Title: NADP-dependent oxidoreductase domain-containing protein (LOC100783464), Glycine max [K7MRE8]

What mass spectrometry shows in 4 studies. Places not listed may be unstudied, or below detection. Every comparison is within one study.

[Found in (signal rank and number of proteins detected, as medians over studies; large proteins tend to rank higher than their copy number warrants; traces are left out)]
leaf (Glycine max with Tetranychus urticae)  rank 360 of 840 (1 study)
leaf  rank 700 of 1800 (4 studies, 290 to 1200)

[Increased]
low phosphate vs high phosphate [first trifoliate leaves of soybean (Williams 82) seedlings grown hydroponically]: 1.7x (n=3)